Proteome of Bacillus atrophaeus ATCC 9372 spores (rows 1–284 of 1422)

Spores of the soil bacterium Bacillus atrophaeus are highly resistant to heat, chemicals and radiation. They are widely used as biological indicators to test whether sterilization and decontamination procedures work. Whole spore protein was digested and identified by shotgun mass spectrometry, and proteins were quantified by counting the spectra assigned to each.

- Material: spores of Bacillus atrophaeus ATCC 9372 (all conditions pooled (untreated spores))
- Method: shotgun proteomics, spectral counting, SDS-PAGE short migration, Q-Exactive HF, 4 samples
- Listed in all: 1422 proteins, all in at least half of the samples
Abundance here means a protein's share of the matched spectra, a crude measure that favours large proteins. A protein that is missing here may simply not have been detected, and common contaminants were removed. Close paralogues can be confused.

Elongation factor Tu (tuf) [A0ABN3ZL50]: 1.5%; Oligopeptide ABC transporter (Binding lipoprotein) (BATR1942_03350) [A0ABM5LUU7]: 1.2%; DNA-directed RNA polymerase subunit beta' (rpoC) [A0ABM5M3F4]: 1.1%; Elongation factor G (fusA) [A0ABN3ZF15]: 1.1%; Chaperonin GroEL (groEL) [A0ABM5LTA9]: 0.98%; DNA-directed RNA polymerase subunit beta (rpoB) [A0ABM5M3Q1]: 0.95%; ClpC (BATR1942_19040) [A0ABN3ZFB9]: 0.82%; Bifunctional cytochrome P450/NADPH--P450 reductase (BATR1942_01195) [A0ABN3Z921]: 0.75%.
Spore peptidoglycan hydrolase (BATR1942_18690) [A0ABN3ZFU9]: 0.61%; DEAD-box ATP-dependent RNA helicase CshA (cshA) [A0ABM5M4I0]: 0.56%; Chaperone protein DnaK (dnaK) [A0ABN3ZBE7]: 0.55%; Polyribonucleotide nucleotidyltransferase (pnp) [A0ABM5LWP3]: 0.55%; Aldehyde dehydrogenase (BATR1942_08325) [A0ABM5LXD2]: 0.55%; Transketolase (BATR1942_06975) [A0ABM5LWU4]: 0.53%; Spore membrane component (BATR1942_09340) [A0ABM5LYI6]: 0.53%; Enolase (eno) [A0ABN3ZFQ3]: 0.51%.
Elongation factor Ts (tsf) [A0ABM5LWE4]: 0.51%; ATP synthase subunit beta (atpD) [A0ABM5M1Y4]: 0.5%; Oxalate decarboxylase (BATR1942_14555) [A0ABN3ZFJ5]: 0.49%; Inosine-5'-monophosphate dehydrogenase (guaB) [A0ABM5M3C1]: 0.47%; 1-pyrroline-5-carboxylate dehydrogenase (rocA) [A0ABM5M4L2]: 0.47%; Pyruvate carboxylase (BATR1942_05205) [A0ABM5LVT0]: 0.46%; Glyceraldehyde-3-phosphate dehydrogenase (BATR1942_14955) [A0ABM5M1G9]: 0.45%; ATP-dependent zinc metalloprotease FtsH (ftsH) [A0ABN3ZFS3]: 0.45%.
Glycerol-3-phosphate dehydrogenase (BATR1942_02250) [A0ABM5LUL1]: 0.44%; Malate dehydrogenase (BATR1942_12745) [A0ABM5M063]: 0.44%; Ribonuclease R (rnr) [A0ABM5M0Y5]: 0.43%; Dihydrolipoamide acetyltransferase component of pyruvate dehydrogenase complex (BATR1942_05070) [A0ABM5LW19]: 0.42%; Small ribosomal subunit protein uS3 (rpsC) [A0ABM5M3U0]: 0.41%; Oligopeptidase F (BATR1942_03410) [A0ABM5LV82]: 0.4%; Translation initiation factor IF-2 (infB) [A0ABM5LWF1]: 0.4%; Dihydrolipoyl dehydrogenase (BATR1942_05075) [A0ABM5LVS4]: 0.4%.
30S ribosomal protein S1 (rpsA) [A0ABN3ZBF6]: 0.39%; Pyruvate kinase (BATR1942_12375) [A0ABM5M011]: 0.39%; Manganese (Mn) catalase (BATR1942_04810) [A0ABM5LVJ7]: 0.39%; Glycerol dehydrogenase (gldA) [A0ABM5LTC0]: 0.39%; Pyruvate dehydrogenase E1 component subunit alpha (BATR1942_05060) [A0ABN3Z841]: 0.38%; ATP synthase subunit alpha (atpA) [A0ABM5M297]: 0.37%; Uncharacterized protein (BATR1942_03655) [A0ABM5LV06]: 0.37%; Glucose-1-dehydrogenase (BATR1942_20675) [A0ABM5M4J9]: 0.36%.
Phosphoglycerate kinase (pgk) [A0ABM5M189]: 0.36%; Lon protease (lon) [A0ABM5LZH6]: 0.35%; Trigger factor (tig) [A0ABM5LZT8]: 0.35%; Isocitrate dehydrogenase (BATR1942_12350) [A0ABM5M049]: 0.35%; NAD-disulfide oxidoreductase (BATR1942_13880) [A0ABM5M0M1]: 0.35%; Metalloprotease (BATR1942_06230) [A0ABM5LWT2]: 0.35%; ATP-dependent Clp protease ATP-binding subunit ClpX (clpX) [A0ABM5LZN5]: 0.34%; FeS cluster formation protein (BATR1942_14250) [A0ABM5M0W1]: 0.34%.
CotJC protein (BATR1942_10415) [A0ABM5LYM1]: 0.34%; Pyruvate dehydrogenase (E1 subunit beta) (BATR1942_05065) [A0ABN3ZBK5]: 0.34%; Isoleucine--tRNA ligase (ileS) [A0ABM5LW45]: 0.33%; Processing protease (BATR1942_06235) [A0ABM5LWW2]: 0.33%; Protein translocase subunit SecA (secA) [A0ABM5M1H7]: 0.33%; Small ribosomal subunit protein uS4 (rpsD) [A0ABM5LZZ5]: 0.32%; Small ribosomal subunit protein uS2 (rpsB) [A0ABM5LWD6]: 0.32%; Aspartyl/glutamyl-tRNA(Asn/Gln) amidotransferase subunit B (gatB) [A0ABM5LTF7]: 0.31%.
acetate--CoA ligase (BATR1942_12650) [A0ABM5M020]: 0.31%; Fructose-bisphosphate aldolase (BATR1942_16520) [A0ABN3ZGP5]: 0.31%; serine-type D-Ala-D-Ala carboxypeptidase (BATR1942_10020) [A0ABM5LYH5]: 0.31%; Oxidoreductase (BATR1942_07305) [A0ABN3Z8R7]: 0.31%; 2-oxoglutarate dehydrogenase E1 component (sucA) [A0ABM5LXN8]: 0.3%; Large ribosomal subunit protein uL3 (rplC) [A0ABN3ZFE3]: 0.3%; Proline--tRNA ligase (proS) [A0ABN3Z888]: 0.3%; Alanine dehydrogenase (BATR1942_13785) [A0ABM5M0W5]: 0.3%.
Methionine--tRNA ligase (metG) [A0ABM5M3D2]: 0.3%; YsdC (BATR1942_12190) [A0ABN3ZCD1]: 0.29%; Large ribosomal subunit protein uL1 (rplA) [A0ABM5M3P5]: 0.29%; Spore copper-dependent laccase (Outer coat) (BATR1942_00660) [A0ABN3Z8T9]: 0.29%; DNA-directed RNA polymerase subunit alpha (rpoA) [A0ABM5M3N7]: 0.28%; Oligopeptide ABC transporter ATP-binding protein (BATR1942_03365) [A0ABM5LUV5]: 0.28%; Phosphoenolpyruvate-protein phosphotransferase (BATR1942_04720) [A0ABM5LVL8]: 0.28%; Aspartate--tRNA(Asp/Asn) ligase (aspS) [A0ABM5LZS3]: 0.28%.
FeS assembly protein SufD (BATR1942_14265) [A0ABM5M137]: 0.28%; Rieske [2Fe-2S] oxygenase (BATR1942_02845) [A0ABM5LUR7]: 0.28%; 2-methylcitrate dehydratase (prpD) [A0ABM5LYS3]: 0.28%; YugJ (BATR1942_13530) [A0ABN3ZCA4]: 0.28%; Dihydrolipoyllysine-residue succinyltransferase component of 2-oxoglutarate dehydrogenase complex (BATR1942_08350) [A0ABM5LXY8]: 0.27%; 6-phosphogluconate dehydrogenase, decarboxylating (BATR1942_10240) [A0ABN3ZBJ5]: 0.27%; Succinate--CoA ligase (sucC) [A0ABN3Z9V8]: 0.27%; Adenylosuccinate synthetase (purA) [A0ABM5M3I2]: 0.27%.
Acyl-CoA dehydrogenase (BATR1942_02810) [A0ABM5LUK9]: 0.27%; Glycosyltransferase (BATR1942_14760) [A0ABM5M178]: 0.27%; Serine hydroxymethyltransferase (glyA) [A0ABM5M243]: 0.26%; Metal-dependent carboxypeptidase (BATR1942_08895) [A0ABN3ZD92]: 0.26%; AppA (BATR1942_03325) [A0ABM5LVI0]: 0.26%; Large ribosomal subunit protein uL5 (rplE) [A0ABM5M3M0]: 0.26%; Spore coat protein GerQ (BATR1942_16855) [A0ABM5M289]: 0.26%; Large ribosomal subunit assembly factor BipA (bipA) [A0ABM5LW21]: 0.25%.
Aminomethyltransferase (gcvT) [A0ABN3ZFM5]: 0.25%; DNA polymerase I (polA) [A0ABN3ZCW4]: 0.25%; 2,3-bisphosphoglycerate-independent phosphoglycerate mutase (gpmI) [A0ABN3ZDW6]: 0.25%; ATP-dependent protease ATPase subunit HslU (hslU) [A0ABM5LW89]: 0.25%; Germination protease (gpr) [A0ABM5LZ34]: 0.25%; YurY (BATR1942_14270) [A0ABN3ZCF9]: 0.25%; Aconitate hydratase (BATR1942_07030) [A0ABM5LX00]: 0.25%; Aminopeptidase (BATR1942_04990) [A0ABM5LW09]: 0.25%.
FMN dependent NADH:quinone oxidoreductase (azoR) [A0ABM5M1B0]: 0.25%; 6-phospho-beta-glucosidase (BATR1942_17235) [A0ABM5M2X5]: 0.25%; Alanine--tRNA ligase (alaS) [A0ABN3ZBS1]: 0.24%; Glutamine ABC transporter (Glutamine-binding lipoprotein) (BATR1942_11435) [A0ABM5LZH1]: 0.24%; CTP synthase (pyrG) [A0ABN3ZDM4]: 0.24%; Foldase protein PrsA (prsA) [A0ABM5LUI5]: 0.24%; Citrate synthase (BATR1942_12355) [A0ABM5LZZ4]: 0.24%; Phosphoglucomutase (BATR1942_02255) [A0ABN3Z9K5]: 0.24%.
Acetate kinase (ackA) [A0ABN3ZCA5]: 0.23%; Leucine--tRNA ligase (leuS) [A0ABM5M0D6]: 0.23%; Oligoendopeptidase F (BATR1942_14395) [A0ABN3ZHZ2]: 0.23%; Lysine--tRNA ligase (lysS) [A0ABN3ZEX4]: 0.23%; Arginine--tRNA ligase (argS) [A0ABN3ZG68]: 0.23%; Glutamyl-tRNA(Gln) amidotransferase subunit A (gatA) [A0ABM5LTF3]: 0.23%; Flotillin-like protein FloA (floA) [A0ABM5LZ58]: 0.23%; GMP synthase [glutamine-hydrolyzing] (guaA) [A0ABN3Z535]: 0.23%.
Lipoprotein (BATR1942_21055) [A0ABM5M4P2]: 0.23%; Asparagine--tRNA ligase (asnC) [A0ABN3Z9H5]: 0.23%; Deacylase (BATR1942_10265) [A0ABM5LYL4]: 0.23%; 3-hydroxyisobutyrate dehydrogenase (BATR1942_02815) [A0ABM5LUM6]: 0.22%; Spore coat protein (BATR1942_02180) [A0ABM5LUP9]: 0.22%; Purine nucleoside phosphorylase (BATR1942_10025) [A0ABN3ZAJ5]: 0.22%; Probable transaldolase (tal) [A0ABM5M2D4]: 0.22%; Glycerol kinase (glpK) [A0ABM5LU50]: 0.21%.
Hydrolase (BATR1942_03085) [A0ABN3Z6U3]: 0.21%; Catalase (BATR1942_17275) [A0ABM5M2Q5]: 0.21%; NADP-dependent malic enzyme (Conversion of malate into pyruvate) (BATR1942_12395) [A0ABN3ZC88]: 0.21%; Dipeptide ABC transporter (Dipeptide-binding lipoprotein) (BATR1942_04165) [A0ABM5LVM4]: 0.21%; Oxidoreductase (BATR1942_16265) [A0ABM5M227]: 0.21%; Probable cytosol aminopeptidase (pepA) [A0ABN3ZFQ5]: 0.21%; Ribonuclease Y (rny) [A0ABN3Z8I5]: 0.21%; FAD dependent acyl-CoA dehydrogenase (BATR1942_14330) [A0ABN3ZFG1]: 0.21%.
Quaternary amine transport ATP-binding protein (BATR1942_20135) [A0ABM5M468]: 0.2%; Global transcriptional regulator CodY (codY) [A0ABM5LW92]: 0.2%; Acyl-coenzyme A synthetase (BATR1942_12515) [A0ABM5LZX6]: 0.2%; Leucine dehydrogenase (BATR1942_10345) [A0ABM5LYN3]: 0.2%; RNA helicase (BATR1942_21115) [A0ABM5M4F1]: 0.2%; Phosphopentomutase (deoB) [A0ABN3ZCT4]: 0.2%; Glucose-6-phosphate isomerase (pgi) [A0ABM5M0D8]: 0.2%; Cysteine synthase (BATR1942_18975) [A0ABN3ZKM5]: 0.2%.
Transcription termination factor Rho (rho) [A0ABM5M231]: 0.2%; DNA gyrase subunit A (gyrA) [A0ABM5M3A3]: 0.2%; Ribonuclease J (rnj) [A0ABN3ZBL5]: 0.2%; P-type calcium transport ATPase (BATR1942_05620) [A0ABN3ZBE9]: 0.2%; Glutamate--tRNA ligase (gltX) [A0ABN3ZL38]: 0.2%; Adenylosuccinate lyase (BATR1942_00745) [A0ABM5LTJ1]: 0.19%; Phenylalanine--tRNA ligase beta subunit (pheT) [A0ABM5LZQ7]: 0.19%; Stage V sporulation protein AD (BATR1942_09985) [A0ABM5LYG5]: 0.19%.
Spore cortex lytic enzyme (BATR1942_00375) [A0ABN3Z4V8]: 0.19%; Pyrimidine-nucleoside phosphorylase (BATR1942_17740) [A0ABM5M2R0]: 0.19%; ABC efflux transporter ATP-binding protein (BATR1942_04980) [A0ABN3Z7D6]: 0.19%; Probable nitronate monooxygenase (BATR1942_13470) [A0ABN3ZDC5]: 0.19%; Threonine--tRNA ligase (thrS) [A0ABM5LZS5]: 0.19%; Non-homologous end joining protein Ku (ku) [A0ABN3Z7J4]: 0.19%; Aminotransferase (BATR1942_02230) [A0ABM5LUG0]: 0.19%; Dehydrogenase (BATR1942_18190) [A0ABM5M369]: 0.19%.
Superoxide dismutase (BATR1942_10825) [A0ABM5LYY9]: 0.19%; Valine--tRNA ligase (valS) [A0ABN3ZE92]: 0.19%; Glyoxal/methylglyoxal reductase (BATR1942_14645) [A0ABM5M157]: 0.19%; Glucose-6-phosphate 1-dehydrogenase (zwf) [A0ABN3ZDJ3]: 0.19%; Transcription termination/antitermination protein NusA (nusA) [A0ABM5LWM3]: 0.19%; Coproheme decarboxylase (chdC) [A0ABN3ZEB8]: 0.19%; DNA ligase (ligA) [A0ABN3Z7M8]: 0.19%; Glycine--tRNA ligase beta subunit (glyS) [A0ABM5LYU8]: 0.18%.
Oxidoreductase (BATR1942_02850) [A0ABM5LUI0]: 0.18%; Iron hydroxamate-binding lipoprotein (BATR1942_19455) [A0ABM5M3R6]: 0.18%; Large ribosomal subunit protein uL13 (rplM) [A0ABM5M3W6]: 0.18%; Transcriptional regulator for sigma-G-dependent genes (BATR1942_18890) [A0ABM5M3G8]: 0.18%; Pyridoxal 5'-phosphate synthase subunit PdxS (pdxS) [A0ABN3ZF65]: 0.18%; Catabolite control protein A (BATR1942_12680) [A0ABM5M003]: 0.18%; Glutamine synthetase (BATR1942_06540) [A0ABM5LWZ5]: 0.18%; Spore photoproduct lyase (BATR1942_04730) [A0ABM5LVC8]: 0.18%.
Iron-siderophore ABC transporter (Binding lipoprotein) (BATR1942_20615) [A0ABM5M4E2]: 0.17%; Methylisocitrate lyase (BATR1942_10365) [A0ABM5LYM6]: 0.17%; acetyl-CoA C-acetyltransferase (BATR1942_10390) [A0ABM5LYN8]: 0.17%; UTP--glucose-1-phosphate uridylyltransferase (BATR1942_15735) [A0ABM5M1Q4]: 0.17%; Small ribosomal subunit protein uS5 (rpsE) [A0ABM5M3T8]: 0.17%; Cystine ABC transporter (Substrate-binding lipoprotein) (BATR1942_20480) [A0ABM5M4V6]: 0.17%; Serine--tRNA ligase (serS) [A0ABM5M3A6]: 0.17%; Small ribosomal subunit protein uS7 (rpsG) [A0ABN3ZGN3]: 0.17%.
MlpA (BATR1942_06160) [A0ABM5LWN6]: 0.17%; Glutamate-1-semialdehyde 2,1-aminomutase (hemL) [A0ABM5LZJ0]: 0.17%; Bacteriocin-associated integral membrane protein (BATR1942_20270) [A0ABM5M486]: 0.16%; Fumarate hydratase class II (fumC) [A0ABM5M0W0]: 0.16%; Imidazolonepropionase (hutI) [A0ABN3ZFY3]: 0.16%; Cell wall hydrolase (BATR1942_19960) [A0ABM5M444]: 0.16%; Probable manganese-dependent inorganic pyrophosphatase (ppaC) [A0ABM5M2X3]: 0.16%; ATP-dependent Clp protease proteolytic subunit (clpP) [A0ABM5M1A6]: 0.16%.
Glutamate dehydrogenase (BATR1942_09360) [A0ABM5LXZ8]: 0.16%; DNA gyrase subunit B (gyrB) [A0ABN3ZGD7]: 0.15%; Enoyl-CoA hydratase (BATR1942_02825) [A0ABN3ZBH4]: 0.15%; Electron carrier protein (BATR1942_02915) [A0ABN3Z7X8]: 0.15%; 2-cys peroxiredoxin (BATR1942_04875) [A0ABM5LVR2]: 0.15%; Small ribosomal subunit protein uS8 (rpsH) [A0ABM5M3R0]: 0.15%; Multifunctional fusion protein (secD) [A0ABN3ZG29]: 0.15%; Lipoprotein (BATR1942_13620) [A0ABN3ZDF2]: 0.15%.
S-adenosylmethionine synthase (metK) [A0ABM5M0D9]: 0.15%; Urocanate hydratase (hutU) [A0ABM5M2R1]: 0.15%; Succinate--CoA ligase (sucD) [A0ABM5LWL2]: 0.15%; Polyamine aminopropyltransferase (speE) [A0ABN3ZF21]: 0.15%; 3-oxoacyl-[acyl-carrier-protein] synthase 2 (BATR1942_03300) [A0ABM5LV39]: 0.15%; Dihydroxyacetone/glyceraldehyde kinase (BATR1942_05715) [A0ABM5LWF2]: 0.15%; Cell shape-determining protein MreB (mreB) [A0ABN3ZG78]: 0.15%; Peptidase T (pepT) [A0ABM5M2F4]: 0.15%.
Choline dehydrogenase (BATR1942_13340) [A0ABM5M0C2]: 0.14%; Phosphoglucosamine mutase (glmM) [A0ABN3ZIP0]: 0.14%; NADH-dependent flavin oxidoreductase (BATR1942_10410) [A0ABN3ZAP5]: 0.14%; Electron transfer flavoprotein subunit alpha (BATR1942_12020) [A0ABM5LZP2]: 0.14%; Oligopeptide ABC transporter ATP-binding protein (BATR1942_03370) [A0ABN3Z9S8]: 0.14%; Catalase (BATR1942_17545) [A0ABM5M350]: 0.14%; UvrABC system protein A (uvrA) [A0ABM5M1K5]: 0.14%; NH(3)-dependent NAD(+) synthetase (nadE) [A0ABN3ZMI8]: 0.14%.
RNA polymerase sigma factor SigA (sigA) [A0ABM5LZD1]: 0.14%; Transcription-repair-coupling factor (mfd) [A0ABN3ZH94]: 0.14%; Aspartate ammonia-lyase (BATR1942_10070) [A0ABM5LYH3]: 0.14%; Phosphate acetyltransferase (eutD) [A0ABM5M2B2]: 0.14%; Membrane serine protease Do (BATR1942_18270) [A0ABN3ZEK9]: 0.14%; Thioredoxin reductase (BATR1942_15300) [A0ABM5M1P7]: 0.14%; Cell division protein FtsZ (ftsZ) [A0ABM5LVY4]: 0.14%; 8-amino-7-ketopelargonate synthase (BATR1942_06300) [A0ABM5LWI7]: 0.14%.
Histidine--tRNA ligase (hisS) [A0ABM5LZI4]: 0.14%; Stage IV sporulation protein A (BATR1942_09270) [A0ABM5LYL6]: 0.14%; Enoyl-CoA hydratase/3-hydroxyacyl-CoA dehydrogenase (BATR1942_14340) [A0ABM5M0Z0]: 0.14%; Peptidoglycan glycosyltransferase (Penicillin-binding proteins 1A and 1B) (BATR1942_09020) [A0ABN3ZBA4]: 0.14%; Cysteine--tRNA ligase (cysS) [A0ABM5M3E5]: 0.13%; DEAD-box ATP-dependent RNA helicase CshB (cshB) [A0ABN3ZFP7]: 0.13%; Translation initiation factor IF-3 (infC) [A0ABN3ZDV7]: 0.13%; Ribosome-binding ATPase YchF (ychF) [A0ABN3ZF30]: 0.13%.
Malate dehydrogenase (mdh) [A0ABM5M028]: 0.13%; Biotin carboxylase (BATR1942_10485) [A0ABN3ZAQ7]: 0.13%; Alkaline phosphatase 4 (BATR1942_02305) [A0ABM5LUH3]: 0.13%; ATP-dependent RNA helicase DbpA (dbpA) [A0ABN3ZFV8]: 0.13%; Enoyl-[acyl-carrier-protein] reductase (BATR1942_03505) [A0ABN3Z797]: 0.13%; Cytochrome c oxidase subunit 2 (BATR1942_05220) [A0ABM5LVZ4]: 0.13%; NAD-dependent epimerase/dehydratase (BATR1942_02400) [A0ABN3Z690]: 0.13%; L-lysine N6-monooxygenase MbtG (BATR1942_02540) [A0ABM5LUN7]: 0.13%.
Large ribosomal subunit protein bL19 (rplS) [A0ABM5LW99]: 0.13%; Large ribosomal subunit protein uL2 (rplB) [A0ABN3ZIV0]: 0.13%; GTPase Obg (obgE) [A0ABM5LZJ7]: 0.12%; UDP-N-acetylmuramate--L-alanine ligase (murC) [A0ABM5LZY5]: 0.12%; Spermatogenesis-associated protein 20-like TRX domain-containing protein (BATR1942_18470) [A0ABM5M3A2]: 0.12%; Carboxylesterase (BATR1942_06670) [A0ABN3ZDQ0]: 0.12%; Large ribosomal subunit protein uL10 (rplJ) [A0ABM5M3K1]: 0.12%; 1,4-dihydroxy-2-naphthoyl-CoA synthase (menB) [A0ABN3ZE98]: 0.12%.
Chaperone protein HtpG (htpG) [A0ABN3ZK14]: 0.12%; Dipeptidase PepV (BATR1942_12795) [A0ABN3ZEQ4]: 0.12%; Nod factor export ATP-binding protein I (BATR1942_00940) [A0ABM5LTR4]: 0.12%; Xaa-Pro dipeptidase (BATR1942_04690) [A0ABM5LVU1]: 0.12%; GTPase Der (engA) [A0ABN3ZB85]: 0.12%; Probable glycine dehydrogenase (decarboxylating) subunit 2 (gcvPB) [A0ABM5LYY3]: 0.12%; Triosephosphate isomerase (tpiA) [A0ABM5M187]: 0.12%; ATP-dependent 6-phosphofructokinase (pfkA) [A0ABM5LZW5]: 0.12%.
Large ribosomal subunit protein uL11 (rplK) [A0ABN3ZGS2]: 0.12%; Homoserine dehydrogenase (BATR1942_13955) [A0ABM5M0Z4]: 0.12%; Lyase (BATR1942_08790) [A0ABM5LXT6]: 0.12%; 33 kDa chaperonin (hslO) [A0ABM5M3H8]: 0.12%; Acetyl-coenzyme A carboxylase carboxyl transferase subunit alpha (accA) [A0ABM5LZV7]: 0.12%; PTS system glucose-specific transporter subunit IICBA (BATR1942_04710) [A0ABM5LVL4]: 0.11%; Aldehyde dehydrogenase (BATR1942_20665) [A0ABN3ZJD4]: 0.11%; lipoate--protein ligase (BATR1942_02735) [A0ABM5LUJ0]: 0.11%.
superoxide dismutase (BATR1942_08335) [A0ABM5LXD3]: 0.11%; Large ribosomal subunit protein uL6 (rplF) [A0ABM5M3Q7]: 0.11%; Acetyl-coenzyme A carboxylase carboxyl transferase subunit beta (accD) [A0ABM5LZR9]: 0.11%; OxdC1 (BATR1942_09125) [A0ABM5LXZ9]: 0.11%; Spore cortex-lytic enzyme (BATR1942_09345) [A0ABM5LYN7]: 0.11%; Lipoprotein (BATR1942_02175) [A0ABN3Z653]: 0.11%; Dihydrolipoamide acetyltransferase component of pyruvate dehydrogenase complex (BATR1942_10320) [A0ABM5LYI3]: 0.11%; Large ribosomal subunit protein uL4 (rplD) [A0ABM5M3N9]: 0.11%.
Cysteine desulfurase (BATR1942_14260) [A0ABM5M154]: 0.11%; Ribose-phosphate pyrophosphokinase (prs) [A0ABM5M3B0]: 0.11%; 6-phosphogluconolactonase (BATR1942_04190) [A0ABN3Z899]: 0.11%; DUF4097 domain-containing protein (BATR1942_15440) [A0ABM5M1I2]: 0.11%; Iron(III) dicitrate transporter binding lipoprotein (BATR1942_01785) [A0ABN3Z772]: 0.1%; Probable glycine dehydrogenase (decarboxylating) subunit 1 (gcvPA) [A0ABN3ZAU8]: 0.1%; 3-hydroxyisobutyryl-CoA hydrolase (BATR1942_02830) [A0ABN3Z7M7]: 0.1%; Probable NAD alcohol dehydrogenase (BATR1942_01965) [A0ABN3Z5W8]: 0.1%.
D-alanine--D-alanine ligase (ddl) [A0ABM5M4P5]: 0.1%; ABC transporter domain-containing protein (BATR1942_20275) [A0ABM5M4A2]: 0.1%; YugK (BATR1942_13525) [A0ABM5M0D3]: 0.1%; Oxidoreductase (BATR1942_01325) [A0ABM5LU34]: 0.1%; Signal recognition particle protein (ffh) [A0ABN3Z955]: 0.1%; beta-N-acetylhexosaminidase (BATR1942_19470) [A0ABM5M3L6]: 0.1%; Small ribosomal subunit protein uS11 (rpsK) [A0ABN3ZL78]: 0.1%; Dihydrolipoyl dehydrogenase (BATR1942_10335) [A0ABN3ZAN1]: 0.1%.
Large ribosomal subunit protein uL22 (rplV) [A0ABM5M3M4]: 0.1%; Tyrosine--tRNA ligase (tyrS) [A0ABM5LZV2]: 0.1%; Branched-chain alpha-keto acid dehydrogenase E1 subunit (BATR1942_10325) [A0ABM5LYK0]: 0.1%; Ion channel associated enzyme (BATR1942_20010) [A0ABM5M4F4]: 0.099%.

Translation factors, chaperones, RNA polymerase subunits and central carbon metabolism enzymes rank high alongside spore-associated proteins such as a spore peptidoglycan hydrolase, oxalate decarboxylase, manganese catalase and the coat protein CotJC. Spectral counting tends to favour large proteins, which may partly explain why big polypeptides such as the RNA polymerase beta subunits and ClpC rank so high. Small spore proteins, such as the small acid-soluble proteins, yield few peptides and may be under-represented.